**pgp-1 (Multidrug resistance protein pgp-1) in Caenorhabditis elegans**

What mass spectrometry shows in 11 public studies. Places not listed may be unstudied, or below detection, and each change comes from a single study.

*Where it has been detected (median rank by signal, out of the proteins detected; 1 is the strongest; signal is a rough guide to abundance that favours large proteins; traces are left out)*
- young adult; no. 1700 of 5200 (2 studies, 530 to 2800)
- whole body; no. 1600 of 5000 (2 studies, 1400 to 1900)
- intestine; no. 1300 of 2100 (1 study)
- whole animal; no. 2300 of 5000 (3 studies, 2000 to 2700)
- L4 larva; no. 3100 of 6000 (1 study)

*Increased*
- adult day 5 vs adult day 1, in single whole adult Caenorhabditis elegans worms: 1.9× (n=11)
- glo-1(zu391) mutant vs wild type, in intestine dissected from single adult Caenorhabditis elegans: 36× (n=6)
- day 6 vs day 0, wild type, in insoluble protein aggregates from Caenorhabditis elegans: 3× (n=3)
- tif-1A RNAi vs control RNAi at adult day 12, in whole adult Caenorhabditis elegans worms fed E. coli HT115: 2.4× (n=5)
- adult day 12 vs adult day 2, both control RNAi, in whole adult Caenorhabditis elegans worms fed E. coli HT115: 1.6× (n=5)

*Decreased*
- day 15 vs day 1 of adulthood, wild type, in whole adult C. elegans worms: 2.4× (n=4)

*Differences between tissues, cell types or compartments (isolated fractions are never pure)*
- gonad vs intestine, single-worm tissue, in Caenorhabditis elegans: quantified only in intestine, 1 worm (n=6)
- gonad vs intestine, tissue pooled from five worms, in Caenorhabditis elegans: quantified only in intestine, 5 worms (n=4)